== Equus caballus SEC22B SEC22 homolog B, vesicle trafficking protein ==

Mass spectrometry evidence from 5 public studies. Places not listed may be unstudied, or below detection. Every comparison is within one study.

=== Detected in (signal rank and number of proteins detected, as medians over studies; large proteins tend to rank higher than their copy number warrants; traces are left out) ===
  articular cartilage	rank 920 of 3000 (1 study)
  superficial digital flexor tendon	rank 1200 of 4600 (1 study)
  right ventricle	rank 1300 of 4600 (1 study)
  left ventricle	rank 1300 of 4500 (1 study)
  deep digital flexor tendon	rank 1300 of 3900 (1 study)
  right atrium	rank 1400 of 4800 (1 study)
  endometrium	rank 940 of 2000 (1 study)
  common digital extensor tendon	rank 1300 of 3800 (1 study)
  myofibroblasts	rank 1200 of 3200 (1 study)
  left atrium	rank 1500 of 4500 (1 study)